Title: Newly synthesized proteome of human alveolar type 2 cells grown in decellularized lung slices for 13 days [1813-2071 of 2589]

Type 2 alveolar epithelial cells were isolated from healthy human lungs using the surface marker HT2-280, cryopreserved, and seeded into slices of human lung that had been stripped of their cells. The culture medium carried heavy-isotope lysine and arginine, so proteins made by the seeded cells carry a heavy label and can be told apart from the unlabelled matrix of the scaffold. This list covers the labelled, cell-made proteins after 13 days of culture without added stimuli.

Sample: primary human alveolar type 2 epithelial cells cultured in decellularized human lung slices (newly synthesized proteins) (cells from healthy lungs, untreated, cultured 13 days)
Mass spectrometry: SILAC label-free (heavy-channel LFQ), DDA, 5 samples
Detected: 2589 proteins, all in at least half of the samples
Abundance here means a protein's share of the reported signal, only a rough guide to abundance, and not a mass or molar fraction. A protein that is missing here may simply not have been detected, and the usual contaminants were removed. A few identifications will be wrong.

Gene	Accession	Name	Abundance (ppm)
PCCB	P05166	Propionyl-CoA carboxylase beta chain, mitochondrial	53
CCDC47	Q96A33	PAT complex subunit CCDC47	53
LYZ	P61626	Lysozyme C	53
PAPSS2	O95340	Bifunctional 3'-phosphoadenosine 5'-phosphosulfate synthase 2	53
LSM3	P62310	U6 snRNA-associated Sm-like protein LSm3	53
NUP50	Q9UKX7	Nuclear pore complex protein Nup50	53
AGL	P35573	Glycogen debranching enzyme	53
COPS2	P61201	COP9 signalosome complex subunit 2	53
CCL20	P78556	C-C motif chemokine 20	52
AFG3L2	Q9Y4W6	Mitochondrial inner membrane m-AAA protease component AFG3L2	52
HLA-DPA1	P20036	HLA class II histocompatibility antigen, DP alpha 1 chain	52
NDUFAF2	Q8N183	NADH dehydrogenase [ubiquinone] 1 alpha subcomplex assembly factor 2	52
FAM3C	Q92520	Protein FAM3C	52
ERLEC1	Q96DZ1	Endoplasmic reticulum lectin 1	52
DNAJC8	O75937	DnaJ homolog subfamily C member 8	52
ECHDC1	Q9NTX5	Ethylmalonyl-CoA decarboxylase	52
RAC2	P15153	Ras-related C3 botulinum toxin substrate 2	52
TMEM30A	Q9NV96	Cell cycle control protein 50A	52
MRPS18B	Q9Y676	Small ribosomal subunit protein mS40	52
PTPRF	P10586	Receptor-type tyrosine-protein phosphatase F	52
MLPH	Q9BV36	Melanophilin	52
NAE1	Q13564	NEDD8-activating enzyme E1 regulatory subunit	52
SSRP1	Q08945	FACT complex subunit SSRP1	52
FBLN2	P98095	Fibulin-2	52
CFHR1	Q03591	Complement factor H-related protein 1	51
AP3B1	O00203	AP-3 complex subunit beta-1	51
MICALL1	Q8N3F8	MICAL-like protein 1	51
DAP3	P51398	Small ribosomal subunit protein mS29	51
EFTUD2	Q15029	116 kDa U5 small nuclear ribonucleoprotein component	51
GLTP	Q9NZD2	Glycolipid transfer protein	51
MMP9	P14780	Matrix metalloproteinase-9	51
LEMD2	Q8NC56	LEM domain-containing protein 2	51
TM9SF4	Q92544	Transmembrane 9 superfamily member 4	51
MRPL32	Q9BYC8	Large ribosomal subunit protein bL32m	51
CCDC50	Q8IVM0	Coiled-coil domain-containing protein 50	51
GCDH	Q92947	Glutaryl-CoA dehydrogenase, mitochondrial	51
HTRA1	Q92743	Serine protease HTRA1	51
GPD1L	Q8N335	Glycerol-3-phosphate dehydrogenase 1-like protein	51
PCYT1A/PCYT1B	P49585	Choline-phosphate cytidylyltransferase A	51
CAVIN3	Q969G5	Caveolae-associated protein 3	51
PIP4K2C	Q8TBX8	Phosphatidylinositol 5-phosphate 4-kinase type-2 gamma	51
PGRMC2	O15173	Membrane-associated progesterone receptor component 2	51
SCFD1	Q8WVM8	Sec1 family domain-containing protein 1	51
NSDHL	Q15738	Sterol-4-alpha-carboxylate 3-dehydrogenase, decarboxylating	51
FOLR1	P15328	Folate receptor alpha	51
LRRFIP2	Q9Y608	Leucine-rich repeat flightless-interacting protein 2	50
F3	P13726	Tissue factor	50
TOR1AIP2	Q8NFQ8	Torsin-1A-interacting protein 2	50
MAP4K4	O95819	Mitogen-activated protein kinase kinase kinase kinase 4	50
DDX21	Q9NR30	Nucleolar RNA helicase 2	50
CCDC90B	Q9GZT6	Coiled-coil domain-containing protein 90B, mitochondrial	50
VPS45	Q9NRW7	Vacuolar protein sorting-associated protein 45	50
SF3B1	O75533	Splicing factor 3B subunit 1	50
SAP18	O00422	Histone deacetylase complex subunit SAP18	50
WBP11	Q9Y2W2	WW domain-binding protein 11	50
RAB35	Q15286	Ras-related protein Rab-35	50
TCOF1	Q13428	Treacle protein	50
UBQLN2	Q9UHD9	Ubiquilin-2	50
SRSF5	Q13243	Serine/arginine-rich splicing factor 5	50
ZC3H15	Q8WU90	Zinc finger CCCH domain-containing protein 15	49
CPOX	P36551	Oxygen-dependent coproporphyrinogen-III oxidase, mitochondrial	49
LPCAT1	Q8NF37	Lysophosphatidylcholine acyltransferase 1	49
PAFAH1B3	Q15102	Platelet-activating factor acetylhydrolase IB subunit alpha1	49
PLBD2	Q8NHP8	Putative phospholipase B-like 2	49
MRPS26	Q9BYN8	Small ribosomal subunit protein mS26	49
ISG15	P05161	Ubiquitin-like protein ISG15	49
YTHDF2	Q9Y5A9	YTH domain-containing family protein 2	49
DNPEP	Q9ULA0	Aspartyl aminopeptidase	49
PCNA	P12004	Proliferating cell nuclear antigen	49
AP3D1	O14617	AP-3 complex subunit delta-1	49
NUDT21	O43809	Cleavage and polyadenylation specificity factor subunit 5	49
BLMH	Q13867	Bleomycin hydrolase	49
IMPDH1	P20839	Inosine-5'-monophosphate dehydrogenase 1	49
MMUT	P22033	Methylmalonyl-CoA mutase, mitochondrial	49
ACSL5	Q9ULC5	Long-chain-fatty-acid--CoA ligase 5	49
HEXA	P06865	Beta-hexosaminidase subunit alpha	48
PPID	Q08752	Peptidyl-prolyl cis-trans isomerase D	48
DLGAP4	Q9Y2H0	Disks large-associated protein 4	48
AGK	Q53H12	Acylglycerol kinase, mitochondrial	48
COPS8	Q99627	COP9 signalosome complex subunit 8	48
RAB21	Q9UL25	Ras-related protein Rab-21	48
TMEM33	P57088	Transmembrane protein 33	48
PLXNB2	O15031	Plexin-B2	48
BST2	Q10589	Bone marrow stromal antigen 2	48
TYMP	P19971	Thymidine phosphorylase	48
SYAP1	Q96A49	Synapse-associated protein 1	48
HDDC2	Q7Z4H3	5'-deoxynucleotidase HDDC2	48
GHITM	Q9H3K2	Growth hormone-inducible transmembrane protein	48
LIMS1/LIMS2	P48059	LIM and senescent cell antigen-like-containing domain protein 1	48
ERC1	Q8IUD2	ELKS/Rab6-interacting/CAST family member 1	48
OXA1L	Q15070	Mitochondrial inner membrane protein OXA1L	48
PRMT5	O14744	Protein arginine N-methyltransferase 5	47
PIN1	Q13526	Peptidyl-prolyl cis-trans isomerase NIMA-interacting 1	47
DMBT1	Q9UGM3	Scavenger receptor cysteine-rich domain-containing protein DMBT1	47
RRAS2	P62070	Ras-related protein R-Ras2	47
ABHD11	Q8NFV4	sn-1-specific diacylglycerol lipase ABHD11	47
RBM4/RBM4B	Q9BWF3	RNA-binding protein 4	47
COBLL1	Q53SF7	Cordon-bleu protein-like 1	47
BCKDHA	P12694	2-oxoisovalerate dehydrogenase subunit alpha, mitochondrial	47
SH3GLB1	Q9Y371	Endophilin-B1	47
CA12	O43570	Carbonic anhydrase 12	47
AIP	O00170	AH receptor-interacting protein	47
HTATIP2	Q9BUP3	Protein HTATIP2	47
EIF3M	Q7L2H7	Eukaryotic translation initiation factor 3 subunit M	47
API5	Q9BZZ5	Apoptosis inhibitor 5	47
ARL1	P40616	ADP-ribosylation factor-like protein 1	47
IFT25	Q9Y547	Intraflagellar transport protein 25 homolog	47
PLRG1	O43660	Pleiotropic regulator 1	47
BTNL9	Q6UXG8	Butyrophilin-like protein 9	47
SLC6A14	Q9UN76	Sodium- and chloride-dependent neutral and basic amino acid transporter B(0+)	47
ISOC2	Q96AB3	Isochorismatase domain-containing protein 2	47
DUT	P33316	Deoxyuridine 5'-triphosphate nucleotidohydrolase, mitochondrial	47
HSBP1	O75506	Heat shock factor-binding protein 1	47
SLC16A1	P53985	Monocarboxylate transporter 1	47
CP	P00450	Ceruloplasmin	47
DDX39A	O00148	ATP-dependent RNA helicase DDX39A	47
STUB1	Q9UNE7	E3 ubiquitin-protein ligase CHIP	47
PDIA5	Q14554	Protein disulfide-isomerase A5	47
PBXIP1	Q96AQ6	Pre-B-cell leukemia transcription factor-interacting protein 1	46
PPM1G	O15355	Protein phosphatase 1G	46
PTPN11	Q06124	Tyrosine-protein phosphatase non-receptor type 11	46
SDCBP2	Q9H190	Syntenin-2	46
SORBS2	O94875	Sorbin and SH3 domain-containing protein 2	46
SLC25A10	Q9UBX3	Mitochondrial dicarboxylate carrier	46
SRRM1	Q8IYB3	Serine/arginine repetitive matrix protein 1	46
FIS1	Q9Y3D6	Mitochondrial fission 1 protein	46
HLA-G	P17693	HLA class I histocompatibility antigen, alpha chain G	46
PBDC1	Q9BVG4	Protein PBDC1	46
NDNF	Q8TB73	Protein NDNF	46
GPS1	Q13098	COP9 signalosome complex subunit 1	46
EPHA2	P29317	Ephrin type-A receptor 2	46
PSME3	P61289	Proteasome activator complex subunit 3	46
TBL1XR1	Q9BZK7	F-box-like/WD repeat-containing protein TBL1XR1	46
GAR1	Q9NY12	H/ACA ribonucleoprotein complex subunit 1	46
PRPSAP2	O60256	Phosphoribosyl pyrophosphate synthase-associated protein 2	46
AP1M2	Q9Y6Q5	AP-1 complex subunit mu-2	46
RAE1	P78406	mRNA export factor RAE1	46
PTRHD1	Q6GMV3	Putative peptidyl-tRNA hydrolase PTRHD1	45
TFAM	Q00059	Transcription factor A, mitochondrial	45
SACM1L	Q9NTJ5	Phosphatidylinositol-3-phosphatase SAC1	45
NCEH1	Q6PIU2	Neutral cholesterol ester hydrolase 1	45
CHP1	Q99653	Calcineurin B homologous protein 1	45
SCO2	O43819	Protein SCO2 homolog, mitochondrial	45
NHLRC2	Q8NBF2	NHL repeat-containing protein 2	45
POLR2C	P19387	DNA-directed RNA polymerase II subunit RPB3	45
USP15	Q9Y4E8	Ubiquitin carboxyl-terminal hydrolase 15	45
EIF5B	O60841	Eukaryotic translation initiation factor 5B	45
SEPHS1	P49903	Selenide, water dikinase 1	45
PTBP3	O95758	Polypyrimidine tract-binding protein 3	45
GNAS	Q5JWF2	Guanine nucleotide-binding protein G(s) subunit alpha isoforms XLas	45
RNASET2	O00584	Ribonuclease T2	45
PEPD	P12955	Xaa-Pro dipeptidase	45
COL18A1	P39060	Collagen alpha-1(XVIII) chain	45
CPT2	P23786	Carnitine O-palmitoyltransferase 2, mitochondrial	45
CRTAC1	Q9NQ79	Cartilage acidic protein 1	45
CARS1	P49589	Cysteine--tRNA ligase, cytoplasmic	45
APPL1	Q9UKG1	DCC-interacting protein 13-alpha	44
NDUFA6	P56556	NADH dehydrogenase [ubiquinone] 1 alpha subcomplex subunit 6	44
NCKAP1	Q9Y2A7	Nck-associated protein 1	44
FNTA	P49354	Protein farnesyltransferase/geranylgeranyltransferase type-1 subunit alpha	44
SULT1A4/SULT1A3	P0DMN0	Sulfotransferase 1A4	44
TKFC	Q3LXA3	Triokinase/FMN cyclase	44
CORO7	P57737	Coronin-7	44
NDUFB4	O95168	NADH dehydrogenase [ubiquinone] 1 beta subcomplex subunit 4	44
SLC39A7	Q92504	Zinc transporter SLC39A7	44
MMP23B	O75900	Matrix metalloproteinase-23	44
MCM7	P33993	DNA replication licensing factor MCM7	44
ASMTL	O95671	Probable bifunctional dTTP/UTP pyrophosphatase/methyltransferase protein	44
KTI12	Q96EK9	Protein KTI12 homolog	44
IVL	P07476	Involucrin	44
MRPS23	Q9Y3D9	Small ribosomal subunit protein mS23	44
PSMB10	P40306	Proteasome subunit beta type-10	44
AP2A1	O95782	AP-2 complex subunit alpha-1	44
RHOG	P84095	Rho-related GTP-binding protein RhoG	44
TRIP11	Q15643	Thyroid receptor-interacting protein 11	44
EML4	Q9HC35	Echinoderm microtubule-associated protein-like 4	44
SART3	Q15020	Spliceosome associated factor 3, U4/U6 recycling protein	44
GIGYF2	Q6Y7W6	GRB10-interacting GYF protein 2	43
IRF2BP2	Q7Z5L9	Interferon regulatory factor 2-binding protein 2	43
PSMB9	P28065	Proteasome subunit beta type-9	43
HPGD	P15428	15-hydroxyprostaglandin dehydrogenase [NAD(+)]	43
VPS4B	O75351	Vacuolar protein sorting-associated protein 4B	43
ISOC1	Q96CN7	Isochorismatase domain-containing protein 1	43
SNX6	Q9UNH7	Sorting nexin-6	43
S100A8	P05109	Protein S100-A8	43
SCAMP3	O14828	Secretory carrier-associated membrane protein 3	43
MPST	P25325	3-mercaptopyruvate sulfurtransferase	43
CDC5L	Q99459	Cell division cycle 5-like protein	43
PLAA	Q9Y263	Phospholipase A-2-activating protein	43
NDUFB3	O43676	NADH dehydrogenase [ubiquinone] 1 beta subcomplex subunit 3	43
RPS6KA3	P51812	Ribosomal protein S6 kinase alpha-3	43
NLN	Q9BYT8	Neurolysin, mitochondrial	43
UQCR10	Q9UDW1	Cytochrome b-c1 complex subunit 9	43
TMEM109	Q9BVC6	Voltage-gated monoatomic cation channel TMEM109	43
TNS4	Q8IZW8	Tensin-4	43
MYH13	Q9UKX3	Myosin-13	43
MOB1A/MOB1B	Q9H8S9	MOB kinase activator 1A	43
ACACA	Q13085	Acetyl-CoA carboxylase 1	43
RMDN1	Q96DB5	Regulator of microtubule dynamics protein 1	43
PTCD3	Q96EY7	Small ribosomal subunit protein mS39	43
HM13	Q8TCT9	Signal peptide peptidase	43
DCTN3	O75935	Dynactin subunit 3	43
DKC1	O60832	H/ACA ribonucleoprotein complex subunit DKC1	43
UAP1	Q16222	UDP-N-acetylhexosamine pyrophosphorylase	43
MRPS12	O15235	Small ribosomal subunit protein uS12m	42
NAA15	Q9BXJ9	N-alpha-acetyltransferase 15, NatA auxiliary subunit	42
YKT6	O15498	Synaptobrevin homolog YKT6	42
STT3B	Q8TCJ2	Dolichyl-diphosphooligosaccharide--protein glycosyltransferase subunit STT3B	42
OCLN	Q16625	Occludin	42
ELN	P15502	Elastin	42
LIMCH1	Q9UPQ0	LIM and calponin homology domains-containing protein 1	42
AKAP13	Q12802	A-kinase anchor protein 13	42
KYAT3	Q6YP21	Kynurenine--oxoglutarate transaminase 3	42
NCLN	Q969V3	BOS complex subunit NCLN	42
AFDN	P55196	Afadin	42
PSMD8	P48556	26S proteasome non-ATPase regulatory subunit 8	42
ALDH1A2	O94788	Retinal dehydrogenase 2	42
TPBG	Q13641	Trophoblast glycoprotein	42
PEX19	P40855	Peroxisomal biogenesis factor 19	42
PIR	O00625	Pirin	42
ATP6V1H	Q9UI12	V-type proton ATPase subunit H	42
RABL6	Q3YEC7	Rab-like protein 6	42
LIMD1	Q9UGP4	LIM domain-containing protein 1	42
TAP2	Q03519	Antigen peptide transporter 2	42
UFL1	O94874	E3 UFM1-protein ligase 1	42
SMARCC2	Q8TAQ2	SWI/SNF complex subunit SMARCC2	42
NAGK	Q9UJ70	N-acetyl-D-glucosamine kinase	41
HCFC1	P51610	Host cell factor 1	41
SEC24D	O94855	Protein transport protein Sec24D	41
SEC23IP	Q9Y6Y8	SEC23-interacting protein	41
ARFGAP2	Q8N6H7	ADP-ribosylation factor GTPase-activating protein 2	41
MACROD1	Q9BQ69	ADP-ribose glycohydrolase MACROD1	41
PURA	Q00577	Transcriptional activator protein Pur-alpha	41
ERLIN1	O75477	Erlin-1	41
TGOLN2	O43493	Trans-Golgi network integral membrane protein 2	41
PRSS8	Q16651	Prostasin	41
RAB3GAP1	Q15042	Rab3 GTPase-activating protein catalytic subunit	41
STK26	Q9P289	Serine/threonine-protein kinase 26	41
OTUD6B	Q8N6M0	Deubiquitinase OTUD6B	41
STARD10	Q9Y365	START domain-containing protein 10	41
CHCHD4	Q8N4Q1	Mitochondrial intermembrane space import and assembly protein 40	41
EXOC7	Q9UPT5	Exocyst complex component 7	41
VPS4A	Q9UN37	Vacuolar protein sorting-associated protein 4A	41
RPA1	P27694	Replication protein A 70 kDa DNA-binding subunit	41
PYGL	P06737	Glycogen phosphorylase, liver form	41
NMT1	P30419	Glycylpeptide N-tetradecanoyltransferase 1	41
PLD3	Q8IV08	5'-3' exonuclease PLD3	41
GOLGA3	Q08378	Golgin subfamily A member 3	41
GALNT3	Q14435	Polypeptide N-acetylgalactosaminyltransferase 3	41
VWA8	A3KMH1	von Willebrand factor A domain-containing protein 8	41
PKP2	Q99959	Plakophilin-2	40
ATG3	Q9NT62	Ubiquitin-like-conjugating enzyme ATG3	40
STAT1	P42224	Signal transducer and activator of transcription 1-alpha/beta	40
GYS1	P13807	Glycogen [starch] synthase, muscle	40
KDSR	Q06136	3-ketodihydrosphingosine reductase	40
NENF	Q9UMX5	Neudesin	40
PFAS	O15067	Phosphoribosylformylglycinamidine synthase	40
MMP28	Q9H239	Matrix metalloproteinase-28	40
RANBP3	Q9H6Z4	Ran-binding protein 3	40